## Transforming growth factor-beta-induced protein ig-h3 (TGFBI), Gallus gallus

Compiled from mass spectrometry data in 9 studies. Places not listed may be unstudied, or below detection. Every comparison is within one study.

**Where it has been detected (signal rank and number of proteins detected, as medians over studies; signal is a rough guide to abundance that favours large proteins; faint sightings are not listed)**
blood plasma: #65 of 410 (2 studies, 48 to 82)
bursa of Fabricius (Gallus gallus with Reticuloendotheliosis virus): #610 of 5600 (1 study)
chondrogenic micromass culture: #920 of 5900 (1 study)
skeletal muscle: #590 of 1000 (1 study)
liver: #2200 of 5300 (1 study)
brain: #3200 of 6300 (1 study)
midbrain: #4000 of 5800 (1 study)

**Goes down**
severe necrotic enteritis vs control — blood plasma of broiler chickens — 2.4x (n=9)
day 15 vs day 1 of chondrogenic culture — chondrogenic micromass cultures from chicken embryonic limb bud chondroprogenitor cells — 3x (n=3)
day 6 vs day 1 of chondrogenic culture — chondrogenic micromass cultures from chicken embryonic limb bud chondroprogenitor cells — 2.1x (n=3)

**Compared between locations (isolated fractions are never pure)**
migrasomes (trypsin) vs cell body — Gallus gallus embryo cells — 1.9x higher (n=2)